# TGGT1_242380 fatty acid elongase in Toxoplasma gondii

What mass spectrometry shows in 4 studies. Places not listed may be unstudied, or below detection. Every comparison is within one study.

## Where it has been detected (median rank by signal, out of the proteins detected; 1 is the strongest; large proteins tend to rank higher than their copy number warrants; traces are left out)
- tachyzoites; #1800 of 4800 (2 studies, 1500 to 2000)
- cultured cells; #1700 of 2600 (1 study)

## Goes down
- Toxoplasma gondii tachyzoites (RH dKU80 background) complemented with TgPRO, grown in human fibroblasts and isolated | 1% oxygen vs 21% oxygen, in parasites with wild-type TgPRO | 2.4x (n=3)